## 2-Deoxyribose

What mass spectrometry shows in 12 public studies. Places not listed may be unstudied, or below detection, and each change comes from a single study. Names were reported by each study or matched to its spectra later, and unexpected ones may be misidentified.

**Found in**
- blood plasma (Mus musculus) — 2 studies
- cultured cells (Bacillus subtilis) — 1 study
- cultured cells (Beauveria bassiana) — 1 study
- larva (Danio rerio) — 1 study
- jejunum lumen (Homo sapiens) — 1 study
- intestinal lumen (Homo sapiens) — 1 study
- stool (Homo sapiens) — 1 study
- HEK293T cells (Homo sapiens) — 1 study
- soft tissue sarcoma (Mus musculus) — 1 study
- cerebrospinal fluid (Mus musculus) — 1 study
- bone marrow-derived macrophages (Mus musculus) — 1 study
- bladder (Mus musculus) — 1 study
- lung (Mus musculus) — 1 study
- thymus (Mus musculus) — 1 study
- tongue (Mus musculus) — 1 study
- quadriceps muscle (Mus musculus) — 1 study
- blood serum (Mus musculus) — 1 study

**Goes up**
- Bacillus subtilis sodA mutant cells grown in LB; 0.15 mM MnCl2 vs untreated: 1.6× (n=3)

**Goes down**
- whole 5 dpf zebrafish larvae (pools of 10); CID661578 (10 µM, 24 h) vs DMSO: 1.8× (n=6)